NADH-quinone oxidoreductase subunit I (nuoI) in Mycobacterium tuberculosis

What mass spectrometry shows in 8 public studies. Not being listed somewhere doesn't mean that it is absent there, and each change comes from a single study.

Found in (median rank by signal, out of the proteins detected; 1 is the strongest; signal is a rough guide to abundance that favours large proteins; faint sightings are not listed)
- cultured cells — rank 530 of 2100 (8 studies, middle half 460 to 720)

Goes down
- Mycobacterium tuberculosis H37Rv cultured in Middlebrook 7H9 broth | DETA/NO (20 h) vs untreated | 2.7× (n=3)
- Mycobacterium tuberculosis H37Rv cultures in Sauton's medium | zinc-limited vs zinc-replete medium | 2.5× (n=3)
- Mycobacterium tuberculosis H37Ra cells grown in 7H9 medium with OADC | corramycin (0.125x MIC, 5 d) vs DMSO | 1.5× (n=4)